# Homo sapiens Polyubiquitin-C (UBC)

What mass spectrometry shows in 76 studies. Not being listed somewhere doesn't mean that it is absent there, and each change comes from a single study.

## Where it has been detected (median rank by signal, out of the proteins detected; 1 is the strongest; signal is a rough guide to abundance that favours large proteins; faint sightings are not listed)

• colon organoids; rank 14 of 7500 (1 study)
• transplanted colon organoids; rank 15 of 4700 (1 study)
• high-grade glioma; rank 12 of 2300 (1 study)
• colon goblet cells; rank 23 of 6800 (1 study)
• ACH-3P cells; rank 20 of 2600 (1 study)
• prefrontal cortex; rank 16 of 1600 (1 study)
• breast lobules; rank 21 of 900 (1 study)
• gingival epithelial cells; rank 29 of 1100 (1 study)
• pancreatic ductal adenocarcinoma cells; rank 37 of 1400 (1 study)
• spleen; rank 59 of 3200 (1 study)
• municipal wastewater influent (microbial community with Homo sapiens); rank 120 of 9000 (1 study)
• temporal cortex; rank 110 of 5300 (1 study)
• ERα-CALUX cells; rank 130 of 4700 (1 study)
• dermal lymphatic endothelial cells; rank 140 of 4600 (1 study)
• HFFF-TERT fibroblasts (Homo sapiens with Human betaherpesvirus 5); rank 220 of 7800 (1 study)
• frontal cortex; rank 150 of 2800 (2 studies, 130 to 160)
• bronchoalveolar lavage fluid (Homo sapiens with Severe acute respiratory syndrome coronavirus 2); rank 82 of 720 (1 study)
• MCF7-TR cells; rank 180 of 3100 (1 study)
• HFFF-TERT fibroblasts; rank 290 of 6900 (2 studies, 98 to 480)
• HFFF-TERT fibroblasts (Homo sapiens with Vaccinia virus); rank 290 of 6900 (2 studies, 84 to 500)
• urine; rank 120 of 1100 (5 studies, 23 to 140)
• medulloblastoma; rank 320 of 7200 (1 study)
• C-33 A cells; rank 160 of 1400 (1 study)
• SiHa cells; rank 180 of 1400 (1 study)
• thyroid; rank 220 of 1900 (1 study)
• OCI cells; rank 270 of 2600 (1 study)
• carotid atherosclerotic plaque; rank 250 of 1600 (1 study)
• breast milk; rank 140 of 460 (1 study)
• THP-1 macrophages (Homo sapiens with Vaccinia virus); rank 560 of 7200 (1 study)
• fibroblasts (Homo sapiens with Human betaherpesvirus 5); rank 560 of 6900 (1 study)
• prostate tumor xenograft; rank 280 of 1500 (1 study)
• HFFF-TERT fibroblasts (Homo sapiens with human cytomegalovirus); rank 560 of 5800 (1 study)
• bronchoalveolar lavage fluid; rank 360 of 1400 (2 studies, 37 to 690)
• lung microvascular endothelial cells; rank 650 of 4600 (1 study)
• Caki-1 cells; rank 460 of 2200 (1 study)
• 786-O cells; rank 400 of 1600 (1 study)
• white matter; rank 2400 of 4100 (2 studies, 88 to 4700)
• craniopharyngioma; rank 3400 of 5300 (1 study)
• MDA-MB-231 cells; rank 4400 of 6600 (1 study)

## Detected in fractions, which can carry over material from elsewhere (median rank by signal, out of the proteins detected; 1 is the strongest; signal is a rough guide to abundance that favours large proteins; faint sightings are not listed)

• stomach, ultrafiltrate below 10 kDa; rank 6 of 1700 (1 study)
• UL3 cells, acid-soluble proteins; rank 5 of 340 (1 study)
• H1299 cells, nuclear inclusions; rank 33 of 3300 (1 study)
• MDA-MB-231 cells, cell surface; rank 13 of 450 (1 study)
• HEK293F cells, cytosol; rank 34 of 2900 (1 study)
• HCT116 cells, extracellular vesicles; rank 19 of 630 (1 study)
• brain, sarkosyl-insoluble fraction; rank 41 of 2500 (1 study)
• HL-60 cells, nucleus; rank 38 of 1900 (1 study)
• T cells, extracellular vesicles; rank 27 of 560 (1 study)
• HEK293F cells, microsomes; rank 70 of 3500 (1 study)
• kidney tubulointerstitium, extracellular matrix-enriched fraction; rank 49 of 1500 (1 study)
• melanoma cells, 40S ribosomal subunits; rank 28 of 460 (1 study)
• K562 cells, lysosomal insoluble fraction; rank 80 of 3600 (1 study)
• lung, extracellular vesicles; rank 64 of 1800 (1 study)
• myotubes, culture medium; rank 86 of 2500 (1 study)
• K562 cells, lysosomes; rank 110 of 3700 (1 study)
• HEK293F cells, sucrose cushion pellet; rank 90 of 2000 (1 study)
• U2OS cells, mitochondrial membranes; rank 130 of 3600 (1 study)
• endometrial stromal cells, culture medium; rank 22 of 74 (1 study)
• melanoma cells, 60S ribosomal subunits; rank 36 of 200 (1 study)
• SHEP21N cells, membranes; rank 150 of 3200 (1 study)
• pancreatic stellate cells, cell surface; rank 110 of 1800 (1 study)
• carotid atherosclerotic plaque, extracellular vesicles; rank 91 of 1100 (1 study)
• HFFF-TERT fibroblasts, cell surface; rank 130 of 1900 (2 studies, 120 to 150)
• Brodmann area 39 cortex, sarkosyl-insoluble fraction; rank 110 of 1200 (1 study)
• fibroblasts, virions (human cytomegalovirus with Homo sapiens); rank 66 of 400 (1 study)
• H69AR cells, membranes; rank 100 of 830 (1 study)
• CD4+ T cells, cell surface; rank 74 of 420 (1 study)
• melanoma cells, 80S monosomes; rank 59 of 250 (1 study)
• MRC-5 cells, membranes; rank 120 of 870 (1 study)
• B cells, cell surface (Homo sapiens with Human gammaherpesvirus 4); rank 89 of 410 (1 study)
• HaCaT cells, cell surface; rank 160 of 1100 (1 study)
• THP-1 cells, cell surface; rank 120 of 540 (1 study)
• cerebrospinal fluid, depleted of abundant proteins; rank 140 of 710 (1 study)
• B cells, cell surface; rank 110 of 380 (1 study)
• endothelial cell-pericyte junctions, cell-cell junctions; rank 140 of 630 (1 study)
• monocytes, cell surface; rank 130 of 500 (1 study)
• CD14+ monocytes, cell surface; rank 130 of 500 (1 study)
• MIA PaCa-2 cells, culture medium; rank 210 of 1100 (1 study)
• HEK293 cells, soluble fraction; rank 580 of 4300 (1 study)
• PANC-1 cells, culture medium; rank 340 of 1200 (1 study)
• HEK293 cells, Sarkosyl-soluble fraction; rank 760 of 3300 (1 study)

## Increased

• frontal cortex tissue homogenates from human donors | cerebral amyloid angiopathy vs non-demented controls (Braak 0-3) | 1.6× (n=5)
• lysosomes isolated by Lyso-IP from human K562 CRISPRi cells (total lysosomal extract) | MYLIP knockdown vs non-targeting control | 1.4× (n=3)
• lysosomes isolated by Lyso-IP from human K562 CRISPRi cells (total lysosomal extract) | ATP6V1E1 knockdown vs non-targeting control | 2× (n=3)
• human MCF-7 breast cancer cells FACS-sorted from 3D spheroids | co-culture with neural progenitor cells vs spheroids alone | 1.5× (n=4)
• post-mortem middle temporal lobe grey matter from human donors | early-onset Alzheimer's disease vs age-matched cognitively unimpaired younger controls | 2.6× (n=11)
• post-mortem middle temporal lobe grey matter from human donors | late-onset Alzheimer's disease vs age-matched cognitively unimpaired older controls | 1.8× (n=31)
• urine of adult people | CKD stage 5 vs healthy controls | 2.2× (n=6)

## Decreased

• primary B cells isolated from human peripheral blood and cultured | EBV infection (4 days) vs uninfected | 1.8× (n=3)
• primary B cells isolated from human peripheral blood and cultured | EBV infection (7 days) vs uninfected | 2× (n=3)
• primary B cells isolated from human peripheral blood and cultured | EBV infection (14 days) vs uninfected | 1.8× (n=3)
• primary B cells isolated from human peripheral blood and cultured | EBV infection (28 days) vs uninfected | 1.8× (n=3)
• human HFFF-TERT telomerase-immortalised foreskin fibroblasts | MVA infection (12 h) vs mock-infected | 1.3× (n=2)
• human HFFF-TERT telomerase-immortalised foreskin fibroblasts | MVA infection (18 h) vs mock-infected | 1.6× (n=2)
• human HFFF-TERT telomerase-immortalised foreskin fibroblasts | MVA infection with cytosine arabinoside (18 h) vs mock-infected | 1.3× (n=2)

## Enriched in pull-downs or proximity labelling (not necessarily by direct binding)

• anti-GFP pull-downs from human ERCC1-deficient cells expressing GFP constructs | GFP-ERCC1 R156W pull-down vs GFP alone, after UV | 2× (n=4)
• EdU-labelled chromatin pull-downs from human cultured cells | 10 µM EdU vs no EdU | 2.2× (n=3)
• streptavidin pull-downs from methanol-fixed human HEK293T cells expressing profilin 1 variants, labelled in trans with antibody-APEX2 | SunTag-tagged PFN1 C71G vs untagged PFN1 C71G | 2× (n=3)
• streptavidin pull-downs from methanol-fixed human HEK293T cells expressing profilin 1 variants, labelled in trans with antibody-APEX2 | SunTag-tagged PFN1 G118V vs untagged PFN1 G118V | 3.4× (n=3)
• Ni-NTA pull-downs of BARD1-TULIP2 ubiquitin conjugates from human RPE1 TP53-knockout cells | wild-type BARD1-TULIP2 vs DeltaGG BARD1-TULIP2 | 2.2× (n=4)
• Ni-NTA pull-downs of RNF4-TULIP2 constructs from human U2OS cells | RNF4-TULIP2 pull-down vs RNF4-TULIP2-ΔGG pull-down | 6.3× (n=2)
• anti-GFP pull-downs from human U2OS (FRT) XPC-knockout cells expressing GFP-tagged proteins | XPC-GFP pull-down vs GFP-NLS pull-down, both UV-C irradiated | 6.6× (n=4)
• anti-GFP pull-downs from human U2OS (FRT) cells expressing GFP-tagged proteins | PARP1-GFP pull-down vs GFP alone, both UV-C irradiated | 2.1× (n=4)
• streptavidin pull-downs from human U2OS cells expressing myc-BirA* constructs | myc-BirA*-TLE1 proximity labelling vs myc-BirA* alone | 2.6× (n=2)
• streptavidin pull-downs from human U2OS cells expressing myc-BirA* constructs | myc-BirA*-TLE3 proximity labelling vs myc-BirA* alone | 6.2× (n=2)